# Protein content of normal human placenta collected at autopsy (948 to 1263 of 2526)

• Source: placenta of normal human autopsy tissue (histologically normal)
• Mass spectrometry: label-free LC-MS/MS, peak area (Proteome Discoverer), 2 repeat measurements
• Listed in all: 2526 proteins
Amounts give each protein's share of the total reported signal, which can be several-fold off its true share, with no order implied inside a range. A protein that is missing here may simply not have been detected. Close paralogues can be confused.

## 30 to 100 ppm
gene	accession
AARS1	P49588
ABHD11	Q8NFV4
ACADS	P16219
ACP1	P24666
ACSF2	Q96CM8
ACSL3	O95573
ACTR1A	P61163
ACTR1B	P42025
ADD1	P35611
ADK	P55263
AGFG1	P52594
AHSA1	O95433
AIMP2	Q13155
ALG2	Q9H553
ALPI	P09923
ANK1	P16157
ANP32E	Q9BTT0
ANXA7	P20073
AP1G1	O43747
APEH	P13798
APOA4	P06727
ARPC1A	Q92747
ARRB1	P49407
ATP1B3	P54709
ATP5F1C	P36542
ATP6V1B1	P15313
ATP6V1E1	P36543
BDH2	Q9BUT1
BIN1	O00499
BLMH	Q13867
BZW1	Q7L1Q6
C1QC	P02747
C5	P01031
CAVIN2	O95810
CBX1	P83916
CCT7	Q99832
CD2AP	Q9Y5K6
CD34	P28906
CD93	Q9NPY3
CDC42EP1	Q00587
CDH1	P12830
CLIC3	O95833
CLTA	P09496
CNN2	Q99439
COL4A1	P02462
COL4A3	Q01955
COPE	O14579
COPS6	Q7L5N1
COX5B	P10606
CPM	P14384
CSE1L	P55060
CSNK2A1	P68400
CSNK2B	P67870
CSRP2	Q16527
CSTB	P04080
CTHRC1	Q96CG8
CYC1	P08574
DDOST	P39656
DDX49	Q9Y6V7
DDX5	P17844
DKC1	O60832
DNM1	Q05193
DNM2	P50570
DNM3	Q9UQ16
DPP3	Q9NY33
DPYSL3	Q14195
DYNC1H1	Q14204
DYNC1I2	Q13409
EFHD1	Q9BUP0
EGFR	P00533
EHD4	Q9H223
EIF2S2	P20042
EIF3L	Q9Y262
EIF5	P55010
ERBB2	P04626
ERO1B	Q86YB8
ESAM	Q96AP7
ETF1	P62495
EXOC3L4	Q17RC7
F11R	Q9Y624
FAM114A1	Q8IWE2
FASN	P49327
FBLN2	P98095
FGA	P02671
FLOT1	O75955
FLOT2	Q14254
FUCA1	P04066
FYN	P06241
FZD7	O75084
G3BP1	Q13283
GAPDHS	O14556
GARS1	P41250
GART	P22102
GATD1	Q8NB37
GBA1	P04062
GBP1	P32455
GLRB	P48167
GLRX3	O76003
GLRX5	Q86SX6
GMFB	P60983
GNAQ	P50148
GNPDA2	Q8TDQ7
GPD1L	Q8N335
GSS	P48637
H1-10	Q92522
H6PD	O95479
HACD3	Q9P035
HAGH	Q16775
HCK	P08631
HDAC1	Q13547
HDAC2	Q92769
HDHD3	Q9BSH5
HDLBP	Q00341
HEBP2	Q9Y5Z4
HIBCH	Q6NVY1
HKDC1	Q2TB90
HLA-A	P04439
HLA-C	P10321
HNRNPLL	Q8WVV9
HNRNPUL1	Q9BUJ2
HRG	P04196
IGF2BP2	Q9Y6M1
IGF2BP3	O00425
IGHV1-18	A0A0C4DH31
IGHV1-2	P23083
IGHV1-3	A0A0C4DH29
IGHV3-7	P01780
IGHV3-72	A0A0B4J1Y9
IGKV2-24	A0A0C4DH68
ISOC1	Q96CN7
ISYNA1	Q9NPH2
ITIH3	Q06033
JUP	P14923
KCTD16	Q68DU8
KCTD8	Q6ZWB6
KIF5A	Q12840
KIF5C	O60282
KRT15	P19012
LAMC3	Q9Y6N6
LAMTOR3	Q9UHA4
LEMD2	Q8NC56
LNPEP	Q9UIQ6
LONP1	P36776
LPP	Q93052
LRPPRC	P42704
LSS	P48449
LYN	P07948
MAGOH	P61326
MANF	P55145
MAOB	P27338
MAP3K3	Q99759
MAPK1	P28482
MAPK10	P53779
MAPK12	P53778
MAPK3	P27361
MAPK8	P45983
MAPK9	P45984
MCAM	P43121
ME2	P23368
MEST	Q5EB52
MMUT	P22033
MPO	P05164
MTPN	P58546
MTX2	O75431
MYCBP	Q99417
MYLK2	Q9H1R3
MYLK3	Q32MK0
MYO1C	O00159
NADK2	Q4G0N4
NARS1	O43776
NASP	P49321
NDRG1	Q92597
NDUFA10	O95299
NDUFA4	O00483
NDUFA5	Q16718
NDUFB10	O96000
NDUFS1	P28331
NECAP2	Q9NVZ3
NIPSNAP2	O75323
NIT2	Q9NQR4
NONO	Q15233
NRF1	Q16656
NRP1	O14786
NT5E	P21589
NUCB1	Q02818
NUDT21	O43809
NUDT5	Q9UKK9
NUP37	Q8NFH4
OPA1	O60313
P3H1	Q32P28
PACSIN3	Q9UKS6
PAFAH1B3	Q15102
PAPPA	Q13219
PARVA	Q9NVD7
PCMT1	P22061
PCNA	P12004
PDE6D	O43924
PDLIM5	Q96HC4
PEA15	Q15121
PECAM1	P16284
PEPD	P12955
PFAS	O15067
PFDN2	Q9UHV9
PFDN6	O15212
PITPNA	Q00169
PITPNB	P48739
PLEKHO2	Q8TD55
PPA2	Q9H2U2
PPIL3	Q9H2H8
PPP2R1B	P30154
PRCP	P42785
PRKDC	P78527
PSMB4	P28070
PSMB6	P28072
PSMC1	P62191
PSMC3	P17980
PSMD1	Q99460
PSMD11	O00231
PSMD14	O00487
PSMD3	O43242
PSMD6	Q15008
PSMD9	O00233
PSMF1	Q92530
PSPC1	Q8WXF1
PTGES2	Q9H7Z7
PTK7	Q13308
PTPRN	Q16849
PYM1	Q9BRP8
RAB21	Q9UL25
RAD23A	P54725
RALY	Q9UKM9
RANBP1	P43487
RASGRF1	Q13972
RBBP4	Q09028
RBBP7	Q16576
RBP4	P02753
RCC1	P18754
REXO2	Q9Y3B8
RHOG	P84095
RNPEP	Q9H4A4
RPE	Q96AT9
RPL13A	P40429
RPL21	P46778
RPL3	P39023
RPL4	P36578
RPL9	P32969
RPS14	P62263
RPS27	P42677
RPS6	P62753
RRAS2	P62070
RUVBL2	Q9Y230
S100A11	P31949
S100A9	P06702
SARS1	P49591
SARS2	Q9NP81
SDHB	P21912
SEC23A	Q15436
SEC61A2	Q9H9S3
SEL1L	Q9UBV2
SELENOF	O60613
SERPINA7	P05543
SERPINF1	P36955
SERPINF2	P08697
SF1	Q15637
SFXN1	Q9H9B4
SH3BGRL3	Q9H299
SLC35A4	L0R6Q1
SLC39A7	Q92504
SNRPA	P09012
SNRPB2	P08579
SNU13	P55769
SNX29	Q8TEQ0
SNX6	Q9UNH7
SOD3	P08294
SP100	P23497
SPINT1	O43278
SPTA1	P02549
SQOR	Q9Y6N5
SRC	P12931
SRP68	Q9UHB9
SRP72	O76094
SRSF11	Q05519
STARD10	Q9Y365
SULT1A3	P0DMM9
TARDBP	Q13148
TCP1	P17987
TFAM	Q00059
TFPI2	P48307
TGFB1I1	O43294
TIMP2	P16035
TKFC	Q3LXA3
TMEM43	Q9BTV4
TMPO	P42167
TMX1	Q9H3N1
TNS2	Q63HR2
TNS3	Q68CZ2
TOP1	P11387
TPBG	Q13641
TRA2B	P62995
TRIM28	Q13263
TTR	P02766
TWF1	Q12792
TXNL1	O43396
TXNRD2	Q9NNW7
TYMP	P19971
UBA3	Q8TBC4
UBA5	Q9GZZ9
UBE2M	P61081
UBQLN1	Q9UMX0
UBQLN4	Q9NRR5
UCHL3	P15374
UFL1	O94874
UGDH	O60701
UQCRH	P07919
USP14	P54578
VPS4B	O75351